Title: LOC101824618, NADH-cytochrome b5 reductase, Mesocricetus auratus [A0A1U8C6S2]

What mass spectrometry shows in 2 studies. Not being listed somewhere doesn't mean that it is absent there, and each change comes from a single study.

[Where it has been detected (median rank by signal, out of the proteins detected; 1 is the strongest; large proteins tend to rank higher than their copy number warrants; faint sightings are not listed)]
inferior colliculus | rank 2300 of 5000 (1 study)
BHK-21 cells | rank 3100 of 7000 (1 study)

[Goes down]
4 °C cold exposure vs 37 °C [hamster BHK-21 fibroblast cells]: 1.5× (n=4)